# aspscr1 (Tether containing UBX domain for GLUT4), Danio rerio

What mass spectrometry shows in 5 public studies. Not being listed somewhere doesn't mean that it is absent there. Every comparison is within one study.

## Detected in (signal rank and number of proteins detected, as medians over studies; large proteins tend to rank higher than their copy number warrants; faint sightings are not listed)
* sperm | rank 1200 of 4700 (1 study)
* PAC2 cells | rank 1600 of 6400 (1 study)
* liver | rank 3200 of 5200 (1 study)
* larva | rank 3700 of 6000 (1 study)
* larval trunk | rank 3900 of 5700 (1 study)